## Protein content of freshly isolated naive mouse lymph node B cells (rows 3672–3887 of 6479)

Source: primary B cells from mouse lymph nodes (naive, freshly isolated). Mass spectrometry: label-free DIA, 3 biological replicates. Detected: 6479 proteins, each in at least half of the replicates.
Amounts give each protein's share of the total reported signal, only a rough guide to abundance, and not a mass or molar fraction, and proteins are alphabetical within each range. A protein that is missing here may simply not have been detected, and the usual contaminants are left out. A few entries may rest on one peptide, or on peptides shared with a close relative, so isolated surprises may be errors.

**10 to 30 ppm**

| symbol | protein id | protein |
| --- | --- | --- |
| Aaas | P58742 | Aladin |
| Aamp | J3QN89 | J3Angio-associated migratory protein |
| Acd | Q5EE38 | Adrenocortical dysplasia protein |
| Actr1b | Q8R5C5 | Beta-centractin |
| Adap1 | E9PY16 | E9ArfGAP with dual PH domains 1 |
| Agpat1 | O35083 | 1-acyl-sn-glycerol-3-phosphate acyltransferase alpha |
| Ampd3 | O08739 | AMP deaminase 3 |
| Anapc4 | Q91W96 | Anaphase-promoting complex subunit 4 |
| Apoo | Q9DCZ4 | MICOS complex subunit Mic26 |
| Arhgap12 | Q8C0D4 | Rho GTPase-activating protein 12 |
| Arl2 | Q9D0J4 | ADP-ribosylation factor-like protein 2 |
| Atg2b | Q80XK6 | Autophagy-related protein 2 homolog B |
| Atp11c | Q9QZW0 | Phospholipid-transporting ATPase 11C |
| Atp2c1 | Q80XR2 | Calcium-transporting ATPase type 2C member 1 |
| Atp6ap2 | Q9CYN9 | Renin receptor |
| Atp6v1f | Q9D1K2 | V-type proton ATPase subunit F |
| Aup1 | P70295 | Lipid droplet-regulating VLDL assembly factor AUP1 |
| Baz2a | Q91YE5 | Bromodomain adjacent to zinc finger domain protein 2A |
| Bcs1l | Q9CZP5 | Mitochondrial chaperone BCS1 |
| Borcs6 | Q9D6W8 | BLOC-1-related complex subunit 6 |
| Brd7 | O88665 | Bromodomain-containing protein 7 |
| Card6 | E9PWH2 | E9Caspase recruitment domain family, member 6 |
| Cbx7 | Q8VDS3 | Chromobox protein homolog 7 |
| Ccdc127 | Q3TC33 | Coiled-coil domain-containing protein 127 |
| Ccdc134 | Q8C7V8 | Coiled-coil domain-containing protein 134 |
| Cep350 | E9Q309 | Centrosome-associated protein 350 |
| Cep43 | Q66JX5 | Centrosomal protein 43 |
| Cep57 | Q8CEE0 | Centrosomal protein of 57 kDa |
| Chst3 | O88199 | Carbohydrate sulfotransferase 3 |
| Cic | Q924A2 | Protein capicua homolog |
| Clptm1l | Q8BXA5 | Lipid scramblase CLPTM1L |
| Clybl | Q8R4N0 | Citramalyl-CoA lyase, mitochondrial |
| Cmtm7 | Q9ESD6 | CKLF-like MARVEL transmembrane domain-containing protein 7 |
| Cnot6l | Q8VEG6 | CCR4-NOT transcription complex subunit 6-like |
| Cnot7 | Q60809 | CCR4-NOT transcription complex subunit 7 |
| Cog2 | Q921L5 | Conserved oligomeric Golgi complex subunit 2 |
| Cog4 | Q8R1U1 | Conserved oligomeric Golgi complex subunit 4 |
| Colgalt1 | Q8K297 | Procollagen galactosyltransferase 1 |
| Commd10 | Q8JZY2 | COMM domain-containing protein 10 |
| Commd2 | Q8BXC6 | COMM domain-containing protein 2 |
| Commd9 | Q8K2Q0 | COMM domain-containing protein 9 |
| Coq8a | Q60936 | Atypical kinase COQ8A, mitochondrial |
| Cript | O70333 | Cysteine-rich PDZ-binding protein |
| Crk | Q64010 | Adapter molecule crk |
| Csnk1d | Q9DC28 | Casein kinase I isoform delta |
| Cst3 | P21460 | Cystatin-C |
| Cxxc5 | Q91WA4 | CXXC-type zinc finger protein 5 |
| Cyp20a1 | Q8BKE6 | Cytochrome P450 20A1 |
| Ddah2 | Q99LD8 | Putative hydrolase DDAH2 |
| Dph2 | Q9CR25 | 2-(3-amino-3-carboxypropyl)histidine synthase subunit 2 |
| Dtd1 | Q9DD18 | D-aminoacyl-tRNA deacylase 1 |
| Dusp3 | Q9D7X3 | Dual specificity protein phosphatase 3 |
| Echdc1 | Q9D9V3 | Ethylmalonyl-CoA decarboxylase |
| Ehmt2 | Q9Z148 | Histone-lysine N-methyltransferase EHMT2 |
| Eif2b2 | Q99LD9 | Translation initiation factor eIF2B subunit beta |
| Eif3j1 | Q3UGC7 | Eukaryotic translation initiation factor 3 subunit J-A |
| Emc7 | Q9EP72 | Endoplasmic reticulum membrane protein complex subunit 7 |
| Ero1b | Q8R2E9 | ERO1-like protein beta |
| Ezh1 | P70351 | Histone-lysine N-methyltransferase EZH1 |
| Fahd2a | Q3TC72 | Oxaloacetate tautomerase Fahd2a, mitochondrial |
| Fbxo38 | Q8BMI0 | F-box only protein 38 |
| Fbxo7 | Q3U7U3 | F-box only protein 7 |
| Fbxw11 | Q5SRY7 | F-box/WD repeat-containing protein 11 |
| Fcf1 | Q9CTH6 | rRNA-processing protein FCF1 homolog |
| Fig4 | Q91WF7 | Polyphosphoinositide phosphatase |
| Flot2 | Q60634 | Flotillin-2 |
| Fmo5 | P97872 | Flavin-containing monooxygenase 5 |
| Ghitm | Q91VC9 | Growth hormone-inducible transmembrane protein |
| Gk | Q64516 | Glycerol kinase |
| Gphn | Q8BUV3 | Gephyrin |
| H2-T23 | P06339 | H-2 class I histocompatibility antigen, D-37 alpha chain |
| Hacd2 | Q9D3B1 | Very-long-chain (3R)-3-hydroxyacyl-CoA dehydratase 2 |
| Haus5 | Q9D786 | HAUS augmin-like complex subunit 5 |
| Haus6 | Q6NV99 | Q6HAUS augmin-like complex, subunit 6 |
| Hgh1 | Q8C3I8 | Protein HGH1 homolog |
| Hmg20a | Q9DC33 | High mobility group protein 20A |
| Hscb | Q8K3A0 | Iron-sulfur cluster co-chaperone protein HscB |
| Hsf1 | P38532 | Heat shock factor protein 1 |
| Hus1 | Q8BQY8 | Checkpoint protein HUS1 |
| Ifit1 | Q64282 | Antiviral innate immune response effector IFIT1 |
| Il4r | P16382 | Interleukin-4 receptor subunit alpha |
| Imp3 | Q921Y2 | U3 small nucleolar ribonucleoprotein protein IMP3 |
| Imp4 | Q8VHZ7 | U3 small nucleolar ribonucleoprotein protein IMP4 |
| Impdh1 | P50096 | Inosine-5'-monophosphate dehydrogenase 1 |
| Inpp5b | Q8K337 | Type II inositol 1,4,5-trisphosphate 5-phosphatase |
| Ipo11 | Q8K2V6 | Importin-11 |
| Irak2 | Q8CFA1 | Interleukin-1 receptor-associated kinase-like 2 |
| Itpkb | B2RXC2 | B2Kinase |
| Kansl1 | Q80TG1 | KAT8 regulatory NSL complex subunit 1 |
| Kras | P32883 | GTPase KRas |
| Krit1 | Q6S5J6 | Krev interaction trapped protein 1 |
| Kyat3 | Q71RI9 | Kynurenine--oxoglutarate transaminase 3 |
| Lmf2 | Q8C3X8 | Lipase maturation factor 2 |
| Lpgat1 | Q91YX5 | Acyl-CoA:lysophosphatidylglycerol acyltransferase 1 |
| Lrrk1 | Q3UHC2 | Leucine-rich repeat serine/threonine-protein kinase 1 |
| Lyst | P97412 | Lysosomal-trafficking regulator |
| Mad2l1 | Q9Z1B5 | Mitotic spindle assembly checkpoint protein MAD2A |
| Mcu | Q3UMR5 | Calcium uniporter protein, mitochondrial |
| Memo1 | Q91VH6 | Protein MEMO1 |
| Mfge8 | P21956 | Lactadherin |
| Mki67 | E9PVX6 | Proliferation marker protein Ki-67 |
| Mphosph6 | Q9D1Q1 | M-phase phosphoprotein 6 |
| Mrpl24 | Q9CQ06 | Large ribosomal subunit protein uL24m |
| Mrpl41 | Q9CQN7 | Large ribosomal subunit protein mL41 |
| Mrpl45 | Q9D0Q7 | Large ribosomal subunit protein mL45 |
| Mrpl47 | Q8K2Y7 | Large ribosomal subunit protein uL29m |
| Mrps34 | Q9JIK9 | Small ribosomal subunit protein mS34 |
| Mtch1 | Q791T5 | Mitochondrial carrier homolog 1 |
| Mtco1 | P00397 | Cytochrome c oxidase subunit 1 |
| Mtm1 | Q9Z2C5 | Myotubularin |
| Mtmr1 | Q9Z2C4 | Phosphatidylinositol-3-phosphate phosphatase MTMR1 |
| Mtmr12 | Q80TA6 | Myotubularin-related protein 12 |
| Mug1 | P28665 | Murinoglobulin-1 |
| Myadm | O35682 | Myeloid-associated differentiation marker |
| Naa40 | Q8VE10 | N-alpha-acetyltransferase 40 |
| Nacc1 | Q7TSZ8 | Nucleus accumbens-associated protein 1 |
| Ncln | Q8VCM8 | BOS complex subunit NCLN |
| Ndufaf3 | Q9JKL4 | NADH dehydrogenase [ubiquinone] 1 alpha subcomplex assembly factor 3 |
| Nfatc3 | P97305 | Nuclear factor of activated T-cells, cytoplasmic 3 |
| Nfkbia | Q9Z1E3 | NF-kappa-B inhibitor alpha |
| Nfu1 | Q9QZ23 | NFU1 iron-sulfur cluster scaffold homolog, mitochondrial |
| Nmd3 | Q99L48 | 60S ribosomal export protein NMD3 |
| Nob1 | Q8BW10 | RNA-binding protein NOB1 |
| Nom1 | Q3UFM5 | Nucleolar MIF4G domain-containing protein 1 |
| Nqo2 | Q9JI75 | Ribosyldihydronicotinamide dehydrogenase [quinone] |
| Nsmce2 | Q91VT1 | E3 SUMO-protein ligase NSE2 |
| Nsrp1 | Q5NCR9 | Nuclear speckle splicing regulatory protein 1 |
| Nucb2 | P81117 | Nucleobindin-2 |
| Nudcd2 | Q9CQ48 | NudC domain-containing protein 2 |
| Oas1a | P11928 | 2'-5'-oligoadenylate synthase 1A |
| Oxsm | Q9D404 | 3-oxoacyl-[acyl-carrier-protein] synthase, mitochondrial |
| Pals2 | Q9JLB0 | Protein PALS2 |
| Pank2 | Q7M753 | Pantothenate kinase 2, mitochondrial |
| Parp10 | Q8CIE4 | Protein mono-ADP-ribosyltransferase PARP10 |
| Pars2 | Q8CFI5 | Probable proline--tRNA ligase, mitochondrial |
| Pcm1 | Q9R0L6 | Pericentriolar material 1 protein |
| Pdlim7 | Q3TJD7 | PDZ and LIM domain protein 7 |
| Pdpk1 | Q9Z2A0 | 3-phosphoinositide-dependent protein kinase 1 |
| Pef1 | Q8BFY6 | Peflin |
| Pfdn4 | E9Q6U4 | E9Q6Prefoldin subunit 4 |
| Pigu | Q8K358 | GPI-anchor transamidase component PIGU |
| Pip4p1 | Q3TWL2 | Type 1 phosphatidylinositol 4,5-bisphosphate 4-phosphatase |
| Pkn2 | Q8BWW9 | Serine/threonine-protein kinase N2 |
| Plp2 | Q9R1Q7 | Proteolipid protein 2 |
| Poc1b | Q8BHD1 | POC1 centriolar protein homolog B |
| Poc5 | Q9DBS8 | Centrosomal protein POC5 |
| Poglut1 | Q8BYB9 | Protein O-glucosyltransferase 1 |
| Poll | Q9QXE2 | DNA polymerase lambda |
| Polr2k | Q63871 | DNA-directed RNA polymerases I, II, and III subunit RPABC4 |
| Pom121 | Q8K3Z9 | Nuclear envelope pore membrane protein POM 121 |
| Pon2 | Q62086 | Serum paraoxonase/arylesterase 2 |
| Pou2af1 | Q64693 | POU domain class 2-associating factor 1 |
| Ppil3 | Q9D6L8 | Peptidyl-prolyl cis-trans isomerase-like 3 |
| Ppm1m | Q8BU27 | Protein phosphatase 1M |
| Prkab1 | Q9R078 | 5'-AMP-activated protein kinase subunit beta-1 |
| Prpf39 | Q8K2Z2 | Pre-mRNA-processing factor 39 |
| Psmg2 | Q9EST4 | Proteasome assembly chaperone 2 |
| Q8K039 | Q8K039 | Uncharacterized protein KIAA1143 homolog |
| Qtrt1 | Q9JMA2 | Queuine tRNA-ribosyltransferase catalytic subunit 1 |
| Qtrt2 | B8ZXI1 | Queuine tRNA-ribosyltransferase accessory subunit 2 |
| Rad9a | Q9Z0F6 | Cell cycle checkpoint control protein RAD9A |
| Rbm15b | Q6PHZ5 | Putative RNA-binding protein 15B |
| Relb | Q04863 | Transcription factor RelB |
| Ripk2 | P58801 | Receptor-interacting serine/threonine-protein kinase 2 |
| Rnaseh2b | Q80ZV0 | Ribonuclease H2 subunit B |
| Runx3 | Q64131 | Runt-related transcription factor 3 |
| Sap30l | Q5SQF8 | Histone deacetylase complex subunit SAP30L |
| Scyl3 | Q9DBQ7 | Protein-associating with the carboxyl-terminal domain of ezrin |
| Senp1 | P59110 | Sentrin-specific protease 1 |
| Senp3 | Q9EP97 | Sentrin-specific protease 3 |
| Sepsecs | Q6P6M7 | O-phosphoseryl-tRNA(Sec) selenium transferase |
| Serpinb9 | O08797 | Leukocyte elastase inhibitor |
| Setdb2 | Q8C267 | Histone-lysine N-methyltransferase SETDB2 |
| Slc39a7 | Q31125 | Zinc transporter SLC39A7 |
| Smad4 | P97471 | Mothers against decapentaplegic homolog 4 |
| Smc2 | Q8CG48 | Structural maintenance of chromosomes protein 2 |
| Snapin | Q9Z266 | SNARE-associated protein Snapin |
| Spi1 | P17433 | Transcription factor PU.1 |
| Srd5a3 | Q9WUP4 | Polyprenal reductase |
| Srpk1 | O70551 | SRSF protein kinase 1 |
| Srpk2 | O54781 | SRSF protein kinase 2 |
| Stard5 | Q9EPQ7 | StAR-related lipid transfer protein 5 |
| Stn1 | Q8K2X3 | CST complex subunit STN1 |
| Stx6 | Q9JKK1 | Syntaxin-6 |
| Suds3 | Q8BR65 | Sin3 histone deacetylase corepressor complex component SDS3 |
| Syvn1 | Q9DBY1 | E3 ubiquitin-protein ligase synoviolin |
| Taf6l | Q8R2K4 | TAF6-like RNA polymerase II p300/CBP-associated factor-associated factor 65 kDa subunit 6L |
| Taf9 | Q8VI33 | Transcription initiation factor TFIID subunit 9 |
| Tbc1d8b | A3KGB4 | TBC1 domain family member 8B |
| Tfe3 | Q64092 | Transcription factor E3 |
| Thoc7 | Q7TMY4 | THO complex subunit 7 homolog |
| Timm23 | Q9WTQ8 | Mitochondrial import inner membrane translocase subunit Tim23 |
| Tmppe | D3Z286 | D3Transmembrane protein with metallophosphoesterase domain |
| Tor1b | Q9ER41 | Torsin-1B |
| Tpp1 | O89023 | Tripeptidyl-peptidase 1 |
| Trappc1 | Q5NCF2 | Trafficking protein particle complex subunit 1 |
| Trmt11 | Q9CWH5 | tRNA (guanine(10)-N(2))-methyltransferase TRMT11 |
| Tsc2 | Q61037 | Tuberin |
| Tspan13 | Q9D8C2 | Tetraspanin-13 |
| Tssc4 | Q9JHE7 | U5 small nuclear ribonucleoprotein TSSC4 |
| Twf1 | Q91YR1 | Twinfilin-1 |
| Ubl3 | Q9Z2M6 | Ubiquitin-like protein 3 |
| Ubr7 | Q8BU04 | Putative E3 ubiquitin-protein ligase UBR7 |
| Ubxn4 | Q8VCH8 | UBX domain-containing protein 4 |
| Unk | Q8BL48 | RING finger protein unkempt homolog |
| Vps13a | Q5H8C4 | Intermembrane lipid transfer protein VPS13A |
| Vrk2 | Q8BN21 | Serine/threonine-protein kinase VRK2 |
| Wac | Q924H7 | WW domain-containing adapter protein with coiled-coil |
| Yars2 | Q8BYL4 | Tyrosine--tRNA ligase, mitochondrial |
| Yeats4 | Q9CR11 | YEATS domain-containing protein 4 |
| Yju2 | Q9D6J3 | Splicing factor YJU2 |
| Zbed5 | B2RPU8 | B2Coiled-coil-helix-coiled-coil-helix domain containing 2-like |
| Zfp292 | Q9Z2U2 | Zinc finger protein 292 |
| Zmiz2 | Q8CIE2 | Zinc finger MIZ domain-containing protein 2 |
| Znf131 | Q8K3J5 | Zinc finger protein 131 |
| Znf800 | Q0VEE6 | Zinc finger protein 800 |